Title: hly (Alpha-hemolysin) in Staphylococcus aureus [Q2G1X0]

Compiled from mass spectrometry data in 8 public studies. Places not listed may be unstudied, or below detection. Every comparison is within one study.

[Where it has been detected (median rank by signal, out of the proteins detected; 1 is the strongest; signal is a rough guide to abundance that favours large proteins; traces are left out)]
cultured cells  no. 640 of 1500 (5 studies, 220 to 790)

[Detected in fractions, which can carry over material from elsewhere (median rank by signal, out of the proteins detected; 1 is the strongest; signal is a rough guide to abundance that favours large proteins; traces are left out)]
cultured cells, cytoplasm  no. 82 of 730 (1 study)

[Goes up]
Staphylococcus aureus NCTC8325 cultures in Mueller-Hinton broth | stationary phase vs exponential phase | quantified only in stationary (n=4)
Staphylococcus aureus USA300 JE2 strains grown in Mueller-Hinton broth | monensin-resistant mutant 2 vs susceptible parent strain | 1.6-fold (n=2)
Staphylococcus aureus USA300 JE2 strains grown in Mueller-Hinton broth | monensin-resistant mutant 4 vs susceptible parent strain | 3.8-fold (n=2)
Staphylococcus aureus NCTC 8325 bacteria adhered to 3D-printed Ti-6Al-4V ELI surfaces for 8 h | TiO2 nanotube surface vs plain 3D-printed titanium surface | 2.4-fold (n=3)

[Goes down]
Staphylococcus aureus NCTC 8325 cultures in exponential growth phase | 3.13 µM I16 vs DMSO, exponential phase | 3.3-fold (n=3)
Staphylococcus aureus NCTC 8325 cultures in stationary growth phase | 3.13 µM I16 vs DMSO, stationary phase | 5.1-fold (n=3)

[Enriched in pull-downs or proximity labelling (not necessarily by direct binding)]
activity-based probe pull-downs from Staphylococcus aureus cells | ABP2 probe (2 uM) vs DMSO | 5.2-fold (n=3)
activity-based probe pull-downs from Staphylococcus aureus cells | ABP2 probe (5 uM) vs DMSO | 7.6-fold (n=3)
activity-based probe pull-downs from Staphylococcus aureus cells | ABP3 probe (2 uM) vs DMSO | 2.1-fold (n=3)
activity-based probe pull-downs from Staphylococcus aureus cells | ABP3 probe (5 uM) vs DMSO | 3.1-fold (n=3); this study has 2 more such comparisons